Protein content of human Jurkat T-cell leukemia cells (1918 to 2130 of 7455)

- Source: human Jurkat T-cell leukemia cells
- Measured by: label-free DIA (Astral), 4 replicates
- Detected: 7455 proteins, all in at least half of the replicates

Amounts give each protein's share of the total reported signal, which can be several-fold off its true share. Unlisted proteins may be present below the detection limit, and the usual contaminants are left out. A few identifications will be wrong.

symbol,protein,share (ppm)
KIF2C,Kinesin-like protein KIF2C,69
SACM1L,Phosphatidylinositol-3-phosphatase SAC1,69
PYCR1,"Pyrroline-5-carboxylate reductase 1, mitochondrial",69
MRPS23,Small ribosomal subunit protein mS23,69
EED,Polycomb protein EED,69
ARL6IP1,ADP-ribosylation factor-like protein 6-interacting protein 1,69
PARN,Poly(A)-specific ribonuclease PARN,69
SPOUT1,28S rRNA (uridine-N(3))-methyltransferase,69
LARP4,La-related protein 4,69
RNF181,E3 ubiquitin-protein ligase RNF181,69
CDK11A/CDK11B,Cyclin-dependent kinase 11A,69
AKAP8,A-kinase anchor protein 8,69
XPO6,Exportin-6,69
THEMIS,Protein THEMIS,69
POLR2L,"DNA-directed RNA polymerases I, II, and III subunit RPABC5",69
TBL3,Transducin beta-like protein 3,69
CEBPZ,CCAAT/enhancer-binding protein zeta,69
GSN,Gelsolin,69
MPC1,Mitochondrial pyruvate carrier 1,68
MIA3,Transport and Golgi organization protein 1 homolog,68
EXOSC6,Exosome complex component MTR3,68
WWC3,Protein WWC3,68
BIN1,Myc box-dependent-interacting protein 1,68
CLPP,"ATP-dependent Clp protease proteolytic subunit, mitochondrial",68
DUSP3,Dual specificity protein phosphatase 3,68
RELA,Transcription factor p65,68
PAIP2,Polyadenylate-binding protein-interacting protein 2,68
NPM3,Nucleoplasmin-3,68
FDXR,"NADPH:adrenodoxin oxidoreductase, mitochondrial",68
THOC1,THO complex subunit 1,68
CSTF3,Cleavage stimulation factor subunit 3,68
ZMAT2,Zinc finger matrin-type protein 2,68
PTP4A2,Protein tyrosine phosphatase type IVA 2,68
ABCB7,"Iron-sulfur clusters transporter ABCB7, mitochondrial",67
NOL11,Nucleolar protein 11,67
PCK2,"Phosphoenolpyruvate carboxykinase [GTP], mitochondrial",67
QDPR,Dihydropteridine reductase,67
MRPL22,Large ribosomal subunit protein uL22m,67
MTX1,Metaxin-1,67
THUMPD1,THUMP domain-containing protein 1,67
EPHX2,Bifunctional epoxide hydrolase 2,67
ARMC6,Armadillo repeat-containing protein 6,67
PAF1,RNA polymerase II-associated factor 1 homolog,67
RRAGC/RRAGD,Ras-related GTP-binding protein C,67
THBS1,Thrombospondin-1,67
CPSF1,Cleavage and polyadenylation specificity factor subunit 1,67
MON2,Protein MON2 homolog,67
AP2A2,AP-2 complex subunit alpha-2,67
UBLCP1,Ubiquitin-like domain-containing CTD phosphatase 1,67
PYCR3,Pyrroline-5-carboxylate reductase 3,67
CENPV,Centromere protein V,66
CUL4A,Cullin-4A,66
ACAP1,"Arf-GAP with coiled-coil, ANK repeat and PH domain-containing protein 1",66
MRPL16,Large ribosomal subunit protein uL16m,66
STK26,Serine/threonine-protein kinase 26,66
RFC1,Replication factor C subunit 1,66
MAX,Protein max,66
NIPSNAP2,Protein NipSnap homolog 2,66
CHD1,Chromodomain-helicase-DNA-binding protein 1,66
MRPS7,Small ribosomal subunit protein uS7m,66
NDRG3,Protein NDRG3,66
PGK2,Phosphoglycerate kinase 2,66
BTAF1,TATA-binding protein-associated factor 172,66
TTI1,TELO2-interacting protein 1 homolog,66
TRMT6,tRNA (adenine(58)-N(1))-methyltransferase non-catalytic subunit TRM6,66
BUD31,Protein BUD31 homolog,66
MRPS34,Small ribosomal subunit protein mS34,66
THUMPD3,tRNA (guanine(6)-N(2))-methyltransferase THUMP3,66
CHERP,Calcium homeostasis endoplasmic reticulum protein,66
ILK,Scaffold protein ILK,65
IPO11,Importin-11,65
MRPL19,Large ribosomal subunit protein bL19m,65
EIF1/EIF1B,Eukaryotic translation initiation factor 1,65
TRBV12-3/TRBV12-4,T cell receptor beta variable 12-3,65
USP11,Ubiquitin carboxyl-terminal hydrolase 11,65
RNASEH2C,Ribonuclease H2 subunit C,65
MDN1,Midasin,65
PDLIM5,PDZ and LIM domain protein 5,65
ADI1,Acireductone dioxygenase,65
CHCHD4,Mitochondrial intermembrane space import and assembly protein 40,65
SYNGR2,Synaptogyrin-2,65
AATF,Protein AATF,65
BRCC3,Lys-63-specific deubiquitinase BRCC36,65
GATAD2A,Transcriptional repressor p66-alpha,65
ATP6V1C1,V-type proton ATPase subunit C 1,65
NELFB,Negative elongation factor B,65
GHITM,Growth hormone-inducible transmembrane protein,65
CDC23,Cell division cycle protein 23 homolog,65
EMG1,Ribosomal RNA small subunit methyltransferase NEP1,65
CCDC6,Coiled-coil domain-containing protein 6,65
SUPT5H,Transcription elongation factor SPT5,65
DAP3,Small ribosomal subunit protein mS29,65
RCOR3,REST corepressor 3,64
FTO,Alpha-ketoglutarate-dependent dioxygenase FTO,64
PSME3IP1,PSME3-interacting protein,64
ORC6,Origin recognition complex subunit 6,64
CPOX,"Oxygen-dependent coproporphyrinogen-III oxidase, mitochondrial",64
MMAB,Corrinoid adenosyltransferase MMAB,64
ZFP91,E3 ubiquitin-protein ligase ZFP91,64
RPRD1A,Regulation of nuclear pre-mRNA domain-containing protein 1A,64
NDUFA10,"NADH dehydrogenase [ubiquinone] 1 alpha subcomplex subunit 10, mitochondrial",64
OARD1,ADP-ribose glycohydrolase OARD1,64
FKBP11,Peptidyl-prolyl cis-trans isomerase FKBP11,64
SMARCD2,SWI/SNF-related matrix-associated actin-dependent regulator of chromatin subfamily D member 2,64
UTP4,U3 small nucleolar RNA-associated protein 4 homolog,64
CD2AP,CD2-associated protein,64
HGS,Hepatocyte growth factor-regulated tyrosine kinase substrate,63
NOP53,Ribosome biogenesis protein NOP53,63
CPSF2,Cleavage and polyadenylation specificity factor subunit 2,63
COX5B,"Cytochrome c oxidase subunit 5B, mitochondrial",63
ZGPAT,Zinc finger CCCH-type with G patch domain-containing protein,63
SEC11A,Signal peptidase complex catalytic subunit SEC11A,63
PPCS,Phosphopantothenate--cysteine ligase,63
DNAJC2,DnaJ homolog subfamily C member 2,63
STUB1,E3 ubiquitin-protein ligase CHIP,63
GFM2,"Ribosome-releasing factor 2, mitochondrial",63
DCUN1D5,DCN1-like protein 5,63
DHX30,ATP-dependent RNA helicase DHX30,63
SIGMAR1,Sigma non-opioid intracellular receptor 1,63
PAK1IP1,p21-activated protein kinase-interacting protein 1,63
PTBP3,Polypyrimidine tract-binding protein 3,63
PLAA,Phospholipase A-2-activating protein,63
CYFIP2,Cytoplasmic FMR1-interacting protein 2,63
ACD,Adrenocortical dysplasia protein homolog,63
ZNF622,Cytoplasmic 60S subunit biogenesis factor ZNF622,63
CNOT3,CCR4-NOT transcription complex subunit 3,62
DHX29,ATP-dependent RNA helicase DHX29,62
GRIPAP1,GRIP1-associated protein 1,62
UQCRQ,Cytochrome b-c1 complex subunit 8,62
REXO4,RNA exonuclease 4,62
GMPPA,Mannose-1-phosphate guanylyltransferase regulatory subunit alpha,62
HEXIM1,Protein HEXIM1,62
NUDT2,Bis(5'-nucleosyl)-tetraphosphatase [asymmetrical],62
MPP1,55 kDa erythrocyte membrane protein,62
PRAF2,PRA1 family protein 2,62
RRBP1,Ribosome-binding protein 1,62
TSPYL5,Testis-specific Y-encoded-like protein 5,62
LRRFIP2,Leucine-rich repeat flightless-interacting protein 2,62
IRF2BP2,Interferon regulatory factor 2-binding protein 2,62
SCRN1,Secernin-1,62
EML4,Echinoderm microtubule-associated protein-like 4,62
MIA2,Melanoma inhibitory activity protein 2,62
MAPK3,Mitogen-activated protein kinase 3,62
GEMIN4,Gem-associated protein 4,62
GBE1,"1,4-alpha-glucan-branching enzyme",62
DHX36,ATP-dependent DNA/RNA helicase DHX36,62
UBE2L6,Ubiquitin/ISG15-conjugating enzyme E2 L6,61
MRPL38,Large ribosomal subunit protein mL38,61
ITGB1,Integrin beta-1,61
ELP1,Elongator complex protein 1,61
ESF1,ESF1 homolog,61
ASNS,Asparagine synthetase [glutamine-hydrolyzing],61
LSM12,Protein LSM12,61
NENF,Neudesin,61
GPALPP1,GPALPP motifs-containing protein 1,61
FAM114A2,Protein FAM114A2,61
DDX20,Probable ATP-dependent RNA helicase DDX20,61
TPX2,Targeting protein for Xklp2,61
SRP19,Signal recognition particle 19 kDa protein,61
CCDC137,Coiled-coil domain-containing protein 137,61
ABI1,Abl interactor 1,61
LARP7,La-related protein 7,61
LYRM7,Complex III assembly factor LYRM7,61
EXOSC8,Exosome complex component RRP43,61
CA8,Carbonic anhydrase-related protein,61
TRABD,TraB domain-containing protein,61
LZTFL1,Leucine zipper transcription factor-like protein 1,61
CYBC1,Cytochrome b-245 chaperone 1,61
SLC29A1,Equilibrative nucleoside transporter 1,60
LAMTOR4,Ragulator complex protein LAMTOR4,60
TAPBP,Tapasin,60
ETNK1,Ethanolamine kinase 1,60
GCLM,Glutamate--cysteine ligase regulatory subunit,60
MRPL21,Large ribosomal subunit protein bL21m,60
WDR3,WD repeat-containing protein 3,60
SEPTIN11,Septin-11,60
STXBP2,Syntaxin-binding protein 2,60
TXNDC12,Thioredoxin domain-containing protein 12,60
MAIP1,"m-AAA protease-interacting protein 1, mitochondrial",60
RMDN1,Regulator of microtubule dynamics protein 1,60
HLTF,Helicase-like transcription factor,60
DNAAF5,Dynein axonemal assembly factor 5,60
GTF2E2,Transcription initiation factor IIE subunit beta,60
JPT2,Jupiter microtubule associated homolog 2,60
CFDP1,Craniofacial development protein 1,60
CGGBP1,CGG triplet repeat-binding protein 1,59
OGFOD1,Prolyl 3-hydroxylase OGFOD1,59
RIF1,Telomere-associated protein RIF1,59
SLBP,Histone RNA hairpin-binding protein,59
GTF3C4,General transcription factor 3C polypeptide 4,59
PRRC1,Protein PRRC1,59
HSDL2,Hydroxysteroid dehydrogenase-like protein 2,59
SPR,Sepiapterin reductase,59
TELO2,Telomere length regulation protein TEL2 homolog,59
USP10,Ubiquitin carboxyl-terminal hydrolase 10,59
PPIL4,Peptidyl-prolyl cis-trans isomerase-like 4,59
FHL1,Four and a half LIM domains protein 1,59
USP47,Ubiquitin carboxyl-terminal hydrolase 47,59
RRP15,RRP15-like protein,59
DNAJC13,DnaJ homolog subfamily C member 13,59
MCMBP,Mini-chromosome maintenance complex-binding protein,59
AP3B1,AP-3 complex subunit beta-1,59
RTF2,Replication termination factor 2,59
PCM1,Pericentriolar material 1 protein,59
RAB5A,Ras-related protein Rab-5A,59
SMC6,Structural maintenance of chromosomes protein 6,59
TBL2,Transducin beta-like protein 2,59
PLS1,Plastin-1,59
DIP2B,Disco-interacting protein 2 homolog B,59
PPP1R14B,Protein phosphatase 1 regulatory subunit 14B,58
PRCC,Proline-rich protein PRCC,58
DHX8,ATP-dependent RNA helicase DHX8,58
MRPS24,Small ribosomal subunit protein uS3m,58